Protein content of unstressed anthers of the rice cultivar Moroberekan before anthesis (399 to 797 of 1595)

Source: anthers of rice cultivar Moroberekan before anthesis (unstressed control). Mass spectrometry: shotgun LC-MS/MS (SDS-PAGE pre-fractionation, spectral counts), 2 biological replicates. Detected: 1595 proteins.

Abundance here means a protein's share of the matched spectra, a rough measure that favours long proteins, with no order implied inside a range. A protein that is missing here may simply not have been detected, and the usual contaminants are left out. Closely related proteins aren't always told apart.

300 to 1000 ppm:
- 60SP0 – Large ribosomal subunit protein uL10
- ACA1 – Calcium-transporting ATPase 1, plasma membrane-type
- AGPL3 – Glucose-1-phosphate adenylyltransferase large subunit 3, chloroplastic/amyloplastic
- AGPL4 – Glucose-1-phosphate adenylyltransferase large subunit 4, chloroplastic/amyloplastic
- AGPS2 – Glucose-1-phosphate adenylyltransferase small subunit 2, chloroplastic/amyloplastic/cytosolic
- ALDH5F1 – Succinate-semialdehyde dehydrogenase, mitochondrial
- AP37 – Aspartyl protease 37
- API5 – Apoptosis inhibitor 5-like protein API5
- ARD2 – Acireductone dioxygenase 2
- BADH2 – Betaine aldehyde dehydrogenase 2
- BGLU7 – Beta-glucosidase 7
- BIP5 – Heat shock 70 kDa protein BIP5
- CAD1 – Probable cinnamyl alcohol dehydrogenase 1
- CAM1-1 – Calmodulin-1
- CARB – Carbamoyl phosphate synthase arginine-specific large chain, chloroplastic
- CBP31 – Serine carboxypeptidase-like
- Cht7 – Chitinase 7
- Cht9 – Chitinase 9
- CML7 – Probable calcium-binding protein CML7
- COI2 – Coronatine-insensitive protein homolog 2
- CYP701A6 – Ent-kaurene oxidase 2
- CYP714D1 – Cytochrome P450 714D1
- EIF4A3A – Eukaryotic initiation factor 4A-III homolog A
- ETFA – Electron transfer flavoprotein subunit alpha, mitochondrial
- ETFB – Electron transfer flavoprotein subunit beta, mitochondrial
- EXPB9 – Expansin-B9
- FLO7 – 2-oxoadipate dioxygenase/decarboxylase, chloroplastic/amyloplastic
- GA3OX1 – Gibberellin 3-beta-dioxygenase 1
- GLO1 – Glycolate oxidase 1
- GLYI-11 – Lactoylglutathione lyase
- GRC2 – Glutathione reductase, cytosolic
- GRXC6 – Glutaredoxin-C6
- GSA – Glutamate-1-semialdehyde 2,1-aminomutase, chloroplastic
- HDH – Histidinol dehydrogenase, chloroplastic
- HIR1 – Hypersensitive-induced response protein 1
- HSP24.1 – 24.1 kDa heat shock protein, mitochondrial
- ILL1 – IAA-amino acid hydrolase ILR1-like 1
- ILL7 – IAA-amino acid hydrolase ILR1-like 7
- ISA3 – Isoamylase 3, chloroplastic
- LKHA4 – Leucine aminopeptidase
- LOC_Os01g01450.2 – stress responsive protein, putative, expressed
- LOC_Os01g03510.1 – WD domain, G-beta repeat domain containing protein, expressed
- LOC_Os01g03950.1 – glycosyl hydrolase, family 31, putative, expressed
- LOC_Os01g07810.2 – protein of unknown function domain containing protein, expressed
- LOC_Os01g07910.1 – NADH-cytochrome b5 reductase, putative, expressed
- LOC_Os01g08200.1 – ubiquitin carboxyl-terminal hydrolase 14, putative, expressed
- LOC_Os01g08350.1 – ATP synthase subunit alpha, mitochondrial, putative, expressed
- LOC_Os01g08760.1 – choline/ethanolamine kinase, putative, expressed
- LOC_Os01g12730.1 – ras-related protein, putative, expressed
- LOC_Os01g13430.1 – importin-alpha re-exporter, putative, expressed
- LOC_Os01g15600.1 – PUR ALPHA-1, putative, expressed
- LOC_Os01g16190.1 – 26S proteasome non-ATPase regulatory subunit 14, putative, expressed
- LOC_Os01g19470.1 – nodal modulator 1 precursor, putative, expressed
- LOC_Os01g42650.1 – cytochrome c oxidase subunit 5B, mitochondrial precursor, putative, expressed
- LOC_Os01g45274.4 – carbonic anhydrase, chloroplast precursor, putative, expressed
- LOC_Os01g47550.1 – kinase, pfkB family, putative, expressed
- LOC_Os01g47660.1 – 60S ribosomal protein L18a, putative, expressed
- LOC_Os01g48280.1 – ubiquitin-conjugating enzyme, putative, expressed
- LOC_Os01g49890.1 – threonine synthase, chloroplast precursor, putative, expressed
- LOC_Os01g51754.1 – alpha-amylase precursor, putative, expressed
- LOC_Os01g52500.4 – NADP-dependent malic enzyme, putative, expressed
- LOC_Os01g54940.1 – dehydrogenase, putative, expressed
- LOC_Os01g61380.1 – lactate/malate dehydrogenase, putative, expressed
- LOC_Os01g61920.1 – Core histone H2A/H2B/H3/H4 domain containing protein, putative, expressed
- LOC_Os01g62950.1 – ras-related protein, putative, expressed
- LOC_Os01g65790.1 – pectinesterase, putative, expressed
- LOC_Os01g66330.1 – ATP-dependent Clp protease ATP-binding subunit clpX, putative, expressed
- LOC_Os01g69130.2 – dynamin family protein, putative, expressed
- LOC_Os01g71990.1 – pyrroline-5-carboxylate reductase, putative, expressed
- LOC_Os01g73990.1 – cytochrome b5-like Heme/Steroid binding domain containing protein, expressed
- LOC_Os01g74510.1 – KIP1, putative, expressed
- LOC_Os01g74650.3 – cysteine synthase, mitochondrial precursor, putative, expressed
- LOC_Os02g01270.1 – START domain containing protein, expressed
- LOC_Os02g01310.1 – invertase/pectin methylesterase inhibitor family protein, putative, expressed
- LOC_Os02g01920.1 – GHMP kinases ATP-binding protein, putative, expressed
- LOC_Os02g03260.3 – 3-isopropylmalate dehydratase large subunit 2, putative, expressed
- LOC_Os02g04320.2 – WD domain, G-beta repeat domain containing protein, expressed
- LOC_Os02g09840.1 – serine/threonine-protein phosphatase 2A regulatory subunit B subunitbeta, putative, expressed
- LOC_Os02g11060.1 – WD domain, G-beta repeat domain containing protein, expressed
- LOC_Os02g12794.3 – elongation factor 1-gamma, putative, expressed
- LOC_Os02g13130.2 – KH domain-containing protein, putative, expressed
- LOC_Os02g14110.1 – aminotransferase, classes I and II, domain containing protein, expressed
- LOC_Os02g17240.1 – ATROPGEF7/ROPGEF7, putative, expressed
- LOC_Os02g18550.1 – 40S ribosomal protein S3a, putative, expressed
- LOC_Os02g32970.1 – hydrolase, alpha/beta fold family protein, putative, expressed
- LOC_Os02g35500.1 – NAD binding domain of 6-phosphogluconate dehydrogenase containing protein, expressed
- LOC_Os02g35760.1 – STRUBBELIG-RECEPTOR FAMILY 7 precursor, putative, expressed
- LOC_Os02g37000.1 – mitochondrial prohibitin complex protein 1, putative, expressed
- LOC_Os02g37420.1 – ras-related protein, putative, expressed
- LOC_Os02g37590.1 – glycerophosphoryl diester phosphodiesterase family protein, putative, expressed
- LOC_Os02g38200.1 – dehydrogenase, putative, expressed
- LOC_Os02g38210.1 – elongation factor Tu, putative, expressed
- LOC_Os02g42320.2 – peptidase, T1 family, putative, expressed
- LOC_Os02g43020.1 – heat shock protein STI, putative, expressed
- LOC_Os02g46130.1 – tRNA synthetases class II domain containing protein, expressed
- LOC_Os02g46520.1 – hydrolase, putative, expressed
- LOC_Os02g47590.1 – ornithine carbamoyltransferase, putative, expressed
- LOC_Os02g50174.1 – caleosin related protein, putative, expressed
- LOC_Os02g50550.1 – dynamin, putative, expressed
- LOC_Os02g52860.1 – phosphate carrier protein, mitochondrial precursor, putative, expressed
- LOC_Os02g52940.2 – soluble inorganic pyrophosphatase, putative, expressed
- LOC_Os02g54700.2 – RNA recognition motif containing protein, putative, expressed
- LOC_Os02g55400.1 – ATPase 8, plasma membrane-type, putative, expressed
- LOC_Os02g57180.1 – NADH dehydrogenase 1 alpha subcomplex subunit 9,mitochondrial precursor, putative, expressed
- LOC_Os02g58170.1 – transposon protein, putative, unclassified, expressed
- LOC_Os03g01930 – retrotransposon protein, putative, unclassified, expressed
- LOC_Os03g02150 – adapitin protein, putative, expressed
- LOC_Os03g02540 – proteasome subunit, putative, expressed
- LOC_Os03g04960 – cysteinyl-tRNA synthetase, putative, expressed
- LOC_Os03g07140 – male sterility protein, putative, expressed
- LOC_Os03g10120 – proteasome subunit, putative, expressed
- LOC_Os03g11970.1 – tubulin/FtsZ domain containing protein, putative, expressed
- LOC_Os03g14690 – vacuolar ATP synthase 98 kDa subunit, putative, expressed
- LOC_Os03g15950 – enolase, putative, expressed
- LOC_Os03g16980 – NAD dependent epimerase/dehydratase family domain containing protein, expressed
- LOC_Os03g17000.2 – NAD dependent epimerase/dehydratase family domain containing protein, expressed
- LOC_Os03g17310 – calcium-transporting ATPase, endoplasmic reticulum-type, putative, expressed
- LOC_Os03g18510 – expressed protein
- LOC_Os03g18690.1 – 26S protease regulatory subunit 4, putative, expressed
- LOC_Os03g19452 – SMP-30/Gluconolaconase/LRE domain protein, putative, expressed
- LOC_Os03g19930 – adenylosuccinate lyase, putative, expressed
- LOC_Os03g21460 – metallo-beta-lactamase family protein, putative, expressed
- LOC_Os03g21940 – 60S ribosomal protein L19-3, putative, expressed
- LOC_Os03g22340.1 – 60S ribosomal protein L22-2, putative, expressed
- LOC_Os03g26430 – aldose 1-epimerase, putative, expressed
- LOC_Os03g29180 – ubiquinone biosynthesis protein COQ9, mitochondrial precursor, putative, expressed
- LOC_Os03g32630 – ABC transporter, ATP-binding protein, putative, expressed
- LOC_Os03g37970 – ribosomal protein L13, putative, expressed
- LOC_Os03g39000 – inositol-1-monophosphatase, putative, expressed
- LOC_Os03g45320 – dehydrogenase, putative, expressed
- LOC_Os03g46490 – 40S ribosomal protein S21, putative, expressed
- LOC_Os03g46770 – RNA recognition motif containing protein, expressed
- LOC_Os03g48850 – valyl-tRNA synthetase, putative, expressed
- LOC_Os03g50520 – dynamin family protein, putative, expressed
- LOC_Os03g52690 – CBS domain containing membrane protein, putative, expressed
- LOC_Os03g52870 – WD-40 repeat family protein, putative, expressed
- LOC_Os03g55040 – UDP-glucoronosyl and UDP-glucosyl transferase domain containing protein, expressed
- LOC_Os03g55090 – alpha-glucan phosphorylast isozyme, putative, expressed
- LOC_Os03g58170 – stem-specific protein TSJT1, putative, expressed
- LOC_Os03g59310 – ribosomal protein, putative, expressed
- LOC_Os03g59440 – dirigent, putative, expressed
- LOC_Os03g60530 – ras-related protein, putative, expressed
- LOC_Os03g61510 – pectinesterase inhibitor domain containing protein, expressed
- LOC_Os03g61670 – calreticulin precursor, putative, expressed
- LOC_Os03g62110 – nicotinate phosphoribosyltransferase family domain containing protein, expressed
- LOC_Os03g62600 – ras-related protein, putative, expressed
- LOC_Os03g63430 – proteasome subunit, putative, expressed
- LOC_Os03g63940 – CBS domain containing membrane protein, putative, expressed
- LOC_Os04g01290.1 – proteasome subunit, putative, expressed
- LOC_Os04g14790.1 – FAD dependent oxidoreductase domain containing protein, expressed
- LOC_Os04g17050.1 – glutaredoxin family protein, expressed
- LOC_Os04g32960.1 – TUDOR protein with multiple SNc domains, putative, expressed
- LOC_Os04g34450.1 – expressed protein
- LOC_Os04g36700.1 – proteasome subunit, putative, expressed
- LOC_Os04g38540.2 – aldose 1-epimerase, putative, expressed
- LOC_Os04g39040.1 – UBA and UBX domain-containing protein, putative, expressed
- LOC_Os04g40310.2 – dehydrogenase, putative, expressed
- LOC_Os04g41950.1 – calcium-binding mitochondrial protein anon-60Da, putative, expressed
- LOC_Os04g42600.1 – polyadenylate-binding protein, putative, expressed
- LOC_Os04g42920.1 – dehydrogenase, putative, expressed
- LOC_Os04g44240.1 – cytokinin-O-glucosyltransferase 3, putative, expressed
- LOC_Os04g44560.1 – expressed protein
- LOC_Os04g46620.1 – T-complex protein, putative, expressed
- LOC_Os04g47150.1 – OsSub43 - Putative Subtilisin homologue, expressed
- LOC_Os04g51080.1 – scramblase, putative, expressed
- LOC_Os04g51630.2 – 60S ribosomal protein L7, putative, expressed
- LOC_Os04g54810.1 – beta-D-xylosidase, putative, expressed
- LOC_Os04g54850.1 – pectinesterase, putative, expressed
- LOC_Os04g55660.1 – GDSL-like lipase/acylhydrolase, putative, expressed
- LOC_Os04g55720.1 – D-3-phosphoglycerate dehydrogenase, chloroplast precursor, putative, expressed
- LOC_Os04g57750.1 – plastocyanin-like domain containing protein, putative, expressed
- LOC_Os04g59040.1 – soluble inorganic pyrophosphatase, putative, expressed
- LOC_Os05g01450.2 – eukaryotic translation initiation factor 3 subunit F, putative, expressed
- LOC_Os05g02060.1 – mitochondrial import inner membrane translocase subunit Tim17, putative, expressed
- LOC_Os05g04960.1 – phosphoglycerate mutase, putative, expressed
- LOC_Os05g05470.1 – T-complex protein, putative, expressed
- LOC_Os05g06330.1 – nifU, putative, expressed
- LOC_Os05g07030.2 – arginyl-tRNA synthetase, putative, expressed
- LOC_Os05g11780.1 – mitochondrial carrier protein, putative, expressed
- LOC_Os05g19040.1 – prefoldin, putative, expressed
- LOC_Os05g23740.1 – DnaK family protein, putative, expressed
- LOC_Os05g26660.1 – NADH-ubiquinone oxidoreductase, mitochondrial precursor, putative, expressed
- LOC_Os05g29990.1 – NAD dependent epimerase/dehydratase family domain containing protein, expressed
- LOC_Os05g30580.1 – OsSub46 - Putative Subtilisin homologue, expressed
- LOC_Os05g31000.1 – nascent polypeptide-associated complex subunit alpha, putative, expressed
- LOC_Os05g34180.1 – hydrolase, NUDIX family, domain containing protein, expressed
- LOC_Os05g39390.1 – outer membrane protein, OMP85 family protein, expressed
- LOC_Os05g40230.1 – vacuolar ATP synthase subunit E, putative, expressed
- LOC_Os05g41640.1 – phosphoglycerate kinase protein, putative, expressed
- LOC_Os05g42350.1 – ferredoxin--nitrite reductase, putative, expressed
- LOC_Os05g43830.2 – hydrolase, alpha/beta fold family domain containing protein, expressed
- LOC_Os05g44916.2 – mitochondrial-processing peptidase subunit, mitochondrial precursor, putative, expressed
- LOC_Os05g44922.1 – 6-phosphofructokinase, putative, expressed
- LOC_Os05g46290.1 – T-complex protein, putative, expressed
- LOC_Os05g46560.2 – RAN GTPase-activating protein 1, putative, expressed
- LOC_Os05g47545.1 – expressed protein
- LOC_Os05g48840.1 – expressed protein
- LOC_Os05g48980.1 – ras-related protein, putative, expressed
- LOC_Os05g51420.3 – hypersensitive-induced response protein, putative, expressed
- LOC_Os06g01390.1 – acyl-coenzyme A oxidase 1.2, peroxisomal, putative, expressed
- LOC_Os06g02620.1 – chaperone protein dnaJ, putative, expressed
- LOC_Os06g07090.2 – AP-1 complex subunit gamma-1, putative, expressed
- LOC_Os06g08310.1 – plasma membrane ATPase, putative, expressed
- LOC_Os06g08770.1 – ruvB-like 2, putative, expressed
- LOC_Os06g10810.1 – phosphate carrier protein, mitochondrial precursor, putative, expressed
- LOC_Os06g13810.1 – pyrophosphate--fructose 6-phosphate 1-phosphotransferase subunit beta, putative, expressed
- LOC_Os06g19660.2 – WD domain, G-beta repeat domain containing protein, expressed
- LOC_Os06g20150.1 – peroxidase precursor, putative, expressed
- LOC_Os06g21980.1 – pantothenate kinase 4, putative, expressed
- LOC_Os06g23440.1 – eukaryotic translation initiation factor 1A, putative, expressed
- LOC_Os06g27850.1 – peroxidase precursor, putative, expressed
- LOC_Os06g30460.5 – 2-oxo acid dehydrogenases acyltransferase domain containing protein, expressed
- LOC_Os06g34040.1 – DJ-1 family protein, putative, expressed
- LOC_Os06g35470.1 – L1P family of ribosomal proteins domain containing protein, expressed
- LOC_Os06g35540.1 – aminotransferase, classes I and II, domain containing protein, expressed
- LOC_Os06g38510.2 – pectate lyase precursor, putative, expressed
- LOC_Os06g39344.1 – enoyl-CoA hydratase/isomerase family protein, putative, expressed
- LOC_Os06g39760.1 – WD domain, G-beta repeat domain containing protein, expressed
- LOC_Os06g40700.1 – OsSub50 - Putative Subtilisin homologue, expressed
- LOC_Os06g40940.1 – glycine dehydrogenase, putative, expressed
- LOC_Os06g44470.1 – pollen allergen, putative, expressed
- LOC_Os06g45360.1 – peptidase, M24 family protein, putative, expressed
- LOC_Os06g47000.3 – external NADH-ubiquinone oxidoreductase 1, mitochondrial precursor, putative, expressed
- LOC_Os06g48640.3 – proteasome/cyclosome repeat containing protein, expressed
- LOC_Os06g49470.1 – peptidyl-prolyl cis-trans isomerase, putative, expressed
- LOC_Os06g49860.1 – methyltransferase, putative, expressed
- LOC_Os06g50000.2 – LYR motif containing protein, putative, expressed
- LOC_Os06g51130.1 – spotted leaf 11, putative, expressed
- LOC_Os07g08340.2 – pyruvate kinase, putative, expressed
- LOC_Os07g08430.1 – indole-3-glycerol phosphate lyase, chloroplast precursor, putative, expressed
- LOC_Os07g09680.1 – ras-related protein, putative, expressed
- LOC_Os07g10660.1 – ribosomal protein, putative, expressed
- LOC_Os07g12530.2 – ABC1 family domain containing protein, putative, expressed
- LOC_Os07g14280.1 – WD domain, G-beta repeat domain containing protein, expressed
- LOC_Os07g15880.1 – mitochondrial prohibitin complex protein 2, putative, expressed
- LOC_Os07g16970.2 – rab GDP dissociation inhibitor alpha, putative, expressed
- LOC_Os07g17310.1 – B12D protein, putative, expressed
- LOC_Os07g22350.1 – glucose-6-phosphate 1-dehydrogenase, chloroplast precursor, putative, expressed
- LOC_Os07g30790.1 – ubiquinol-cytochrome C chaperone family protein, putative, expressed
- LOC_Os07g37750.1 – ATMIN7, putative, expressed
- LOC_Os07g38760.1 – HEAT repeat family protein, putative, expressed
- LOC_Os07g42600.1 – aminotransferase, classes I and II, domain containing protein, expressed
- LOC_Os07g45090.1 – NADH-ubiquinone oxidoreductase 51 kDa subunit, mitochondrial precursor, putative, expressed
- LOC_Os07g46480.1 – eukaryotic aspartyl protease domain containing protein, expressed
- LOC_Os07g47710.1 – 60S ribosomal protein L22-2, putative, expressed
- LOC_Os08g01180.1 – nicalin, putative, expressed
- LOC_Os08g02030.1 – transferase family protein, putative, expressed
- LOC_Os08g03520.1 – retrotransposon protein, putative, Ty1-copia subclass, expressed
- LOC_Os08g05830.1 – transaldolase, putative, expressed
- LOC_Os08g12520.1 – expressed protein
- LOC_Os08g12840.1 – FabA-like domain containing protein, expressed
- LOC_Os08g14330.1 – aldose 1-epimerase, putative, expressed
- LOC_Os08g34210.1 – aldehyde dehydrogenase, putative, expressed
- LOC_Os08g34780.1 – adenylyl cyclase-associated protein, putative, expressed
- LOC_Os08g36150.1 – activator of 90 kDa heat shock protein ATPase homolog, putative, expressed
- LOC_Os08g40790.4 – DNA repair ATPase-related, putative, expressed
- LOC_Os08g41390.2 – peptidyl-prolyl isomerase, putative, expressed
- LOC_Os08g41790.1 – phosphoribulokinase/Uridine kinase family protein, expressed
- LOC_Os08g42560.1 – tRNA synthetase class II core domain containing protein, expressed
- LOC_Os08g43190.2 – dehydrogenase, putative, expressed
- LOC_Os08g44530.1 – dihydroxy-acid dehydratase, putative, expressed
- LOC_Os08g45010.1 – ABC transporter, ATP-binding protein, putative, expressed
- LOC_Os08g45230.1 – ENTH domain containing protein, expressed
- LOC_Os09g02700.1 – polyadenylate-binding protein, putative, expressed
- LOC_Os09g06230.1 – serine/threonine-protein kinase 16, putative, expressed
- LOC_Os09g07460.1 – kelch repeat protein, putative, expressed
- LOC_Os09g12570.1 – ubiquitin-conjugating enzyme, putative, expressed
- LOC_Os09g14670.1 – phosphoenolpyruvate carboxylase, putative, expressed
- LOC_Os09g15750.1 – proteasome/cyclosome repeat containing protein, expressed
- LOC_Os09g15790.1 – ras-related protein, putative, expressed
- LOC_Os09g16910.3 – cysteine desulfurase 1, mitochondrial precursor, putative, expressed
- LOC_Os09g23160.2 – annexin, putative, expressed
- LOC_Os09g26880.1 – aldehyde dehydrogenase, putative, expressed
- LOC_Os09g27420.1 – formate--tetrahydrofolate ligase, putative, expressed
- LOC_Os09g28810.1 – RNA recognition motif containing protein, putative, expressed
- LOC_Os09g29070.1 – glucose-6-phosphate isomerase, putative, expressed
- LOC_Os09g32820.1 – uridine/cytidine kinase-like 1, putative, expressed
- LOC_Os09g33480.1 – DAG protein, chloroplast precursor, putative, expressed
- LOC_Os09g34190.1 – acyl-coenzyme A thioesterase 10, mitochondrial precursor, putative, expressed
- LOC_Os09g37000.1 – 26S proteasome non-ATPase regulatory subunit 3, putative, expressed
- LOC_Os09g39780.2 – peptidyl-prolyl cis-trans isomerase, putative, expressed
- LOC_Os10g21266.1 – ATP synthase subunit beta, putative, expressed
- LOC_Os10g23120 – pyridoxamine 5'-phosphate oxidase family protein, putative, expressed
- LOC_Os10g25130 – aminotransferase, classes I and II, domain containing protein, expressed
- LOC_Os10g28120 – glycosyl hydrolase, putative, expressed
- LOC_Os10g35010 – ATTIC110/TIC110, putative, expressed
- LOC_Os10g36760 – OsProCP3 - Putative Lysosomal Pro-x Carboxypeptidase homologue, expressed
- LOC_Os10g36780 – OsProCP4 - Putative Lysosomal Pro-x Carboxypeptidase homologue, expressed
- LOC_Os10g40140 – MSP domain containing protein, expressed
- LOC_Os11g01490 – outer membrane protein, OMP85 family, putative, expressed
- LOC_Os11g04840 – phosphatidylinositol-4-phosphate 5-kinase, putative, expressed
- LOC_Os11g05410 – Ser/Thr protein phosphatase family protein, putative, expressed
- LOC_Os11g05760 – OsProCP5 - Putative Lysosomal Pro-x Carboxypeptidase homologue, expressed
- LOC_Os11g08820 – expressed protein
- LOC_Os11g11730 – cell wall adhesin, putative, expressed
- LOC_Os11g24450 – mitochondrial carrier protein, putative, expressed
- LOC_Os11g29190 – 40S ribosomal protein S5, putative, expressed
- LOC_Os11g32260 – lysosomal alpha-mannosidase precursor, putative, expressed
- LOC_Os11g34350 – ATP-binding cassette sub-family E member 1, putative, expressed
- LOC_Os11g38650 – UDP-glucoronosyl/UDP-glucosyl transferase, putative, expressed
- LOC_Os11g41890 – RNA recognition motif containing protein, putative, expressed
- LOC_Os11g45730 – pectinesterase, putative, expressed
- LOC_Os11g48040 – mitochondrial carrier protein, putative, expressed
- LOC_Os12g01500 – outer membrane protein, OMP85 family, putative, expressed
- LOC_Os12g03190 – bifunctional aspartokinase/homoserine dehydrogenase, putative, expressed
- LOC_Os12g05730 – bifunctional monodehydroascorbate reductase and carbonic anhydrasenectarin-3 precursor, putative, expressed
- LOC_Os12g06840 – ATEXO70C2, putative, expressed
- LOC_Os12g08170 – 2-oxo acid dehydrogenases acyltransferase domain containing protein, expressed
- LOC_Os12g13320 – argininosuccinate synthase, chloroplast precursor, putative, expressed
- LOC_Os12g13390 – aspartyl aminopeptidase, putative, expressed
- LOC_Os12g14070 – DnaK family protein, putative, expressed
- LOC_Os12g21798 – 40S ribosomal protein S3a, putative, expressed
- LOC_Os12g30540 – ubiquitin carboxyl-terminal hydrolase, putative, expressed
- LOC_Os12g30550 – protein of unknown function domain containing protein, expressed
- LOC_Os12g31800 – glycine-rich RNA-binding protein 7, putative, expressed
- LOC_Os12g41220 – ubiquitin-conjugating enzyme, putative, expressed
- LOC_Os12g41390 – homocysteine S-methyltransferase protein, putative, expressed
- LOC_Os12g41500 – rhodanese-like domain containing protein, putative, expressed
- LOC_Os12g43600 – RNA recognition motif containing protein, expressed
- LOC_Os12g43700 – SCP-like extracellular protein, expressed
- LYSA – Probable diaminopimelate decarboxylase, chloroplastic
- MDAR3 – Monodehydroascorbate reductase 3, cytosolic
- MDAR5 – Monodehydroascorbate reductase 5, chlorplastic
- MPK1 – Mitogen-activated protein kinase 1
- NTRB – Thioredoxin reductase NTRB
- Os01g0253300 – Importin subunit alpha-1a
- Os01g0258700 – Zinc finger CCCH domain-containing protein 6
- Os01g0281400 – Coatomer subunit beta-2
- Os01g0377700 – NPL4-like protein
- Os02g0139700 – Cycloartenol synthase
- Os02g0149800 – Probable protein phosphatase 2C 10
- Os02g0504800 – Acyl-[acyl-carrier-protein] desaturase 3, chloroplastic
- Os02g0778600 – Endoglucanase 8
- Os03g0216600 – Probable glucan 1,3-alpha-glucosidase
- Os03g0733400 – Zinc finger BED domain-containing protein RICESLEEPER 2
- Os04g0379900 – Stearoyl-[acyl-carrier-protein] 9-desaturase 5, chloroplastic
- Os04g0499300 – Eukaryotic translation initiation factor isoform 4G-1
- Os04g0500900 – Probable protein phosphatase 2C 42
- Os04g0670200 – Oryzain beta chain
- Os05g0573700 – Ketol-acid reductoisomerase, chloroplastic
- Os06g0662900 – Pollen allergen Ory s 2-A
- Os06g0698300 – Probable protein phosphatase 2C 59
- Os07g0549700 – Probable V-type proton ATPase subunit H
- Os08g0562700 – Puromycin-sensitive aminopeptidase
- Os09g0558000 – Probable protein phosphatase 2C 70
- Os10g0493600 – Alpha-galactosidase
- Os11g0174000 – Coatomer subunit beta-1
- Os11g0484000 – Probable bifunctional methylthioribulose-1-phosphate dehydratase/enolase-phosphatase E1
- Os12g0611200 – DEAD-box ATP-dependent RNA helicase 9
- Os12g0616900 – Pyruvate dehydrogenase E1 component subunit beta-3, chloroplastic
- Os12g0632700 – Malate dehydrogenase, glyoxysomal
- OST48 – Dolichyl-diphosphooligosaccharide--protein glycosyltransferase 48 kDa subunit
- PAA1 – Proteasome subunit alpha type-6
- PAB1 – Proteasome subunit alpha type-2
- PAE1 – Proteasome subunit alpha type-5
- PAF1 – Proteasome subunit alpha type-1
- PAG1 – Proteasome subunit alpha type-3
- PDC2 – Pyruvate decarboxylase 2
- PDC3 – Pyruvate decarboxylase 3
- PDIL1-4 – Protein disulfide isomerase-like 1-4
- PDIL2-2 – Protein disulfide isomerase-like 2-2
- PDS – 15-cis-phytoene desaturase, chloroplastic/chromoplastic
- PDX11 – Probable pyridoxal 5'-phosphate synthase subunit PDX1.1
- PL10A – DEAD-box ATP-dependent RNA helicase 37
- PLP1 – Patatin-like protein 1
- PRXIIC – Peroxiredoxin-2C
- PRXIIE-1 – Peroxiredoxin-2E-1, chloroplastic
- PURA1 – Adenylosuccinate synthetase 1, chloroplastic
- PXG – Peroxygenase
- R40C1 – Ricin B-like lectin R40C1
- R40G2 – Ricin B-like lectin R40G2
- RACK1B – Small ribosomal subunit protein RACK1y
- RCABP89 – Chlorophyll a-b binding protein, chloroplastic
- RCS1 – Cysteine synthase
- REFA1 – Elongation factor 1-alpha
- RHD3 – Protein ROOT HAIR DEFECTIVE 3
- RIC2 – Ras-related protein RIC2
- RPL9 – Large ribosomal subunit protein uL6
- RPS19A – Small ribosomal subunit protein eS19
- RPT1A – 26S proteasome regulatory subunit 7A
- SDH2-1 – Succinate dehydrogenase [ubiquinone] iron-sulfur subunit 1, mitochondrial
- SEC10 – Exocyst complex component 5
- SLY1 – SEC1 family transport protein SLY1
- SODA – Superoxide dismutase [Mn], mitochondrial
- SPP1 – Probable sucrose-phosphatase 1
- SPP2 – Sucrose-phosphatase 2
- TBP2 – 26S proteasome regulatory subunit 4 homolog
- THI1 – Thiamine thiazole synthase, chloroplastic
- TOC75 – Protein TOC75, chloroplastic
- TPI – Triosephosphate isomerase, cytosolic
- UAH – Ureidoglycolate hydrolase
- UAM2 – Probable inactive UDP-arabinopyranose mutase 2
- UEL-3 – Probable UDP-arabinose 4-epimerase 3
- VDAC1 – Mitochondrial outer membrane protein porin 1
- VDAC3 – Mitochondrial outer membrane protein porin 3
- VDAC5 – Mitochondrial outer membrane protein porin 5
- VPS9A – Vacuolar protein sorting-associated protein 9A
- Y14A – RNA-binding protein Y14A
- YUCCA4 – Indole-3-pyruvate monooxygenase YUCCA4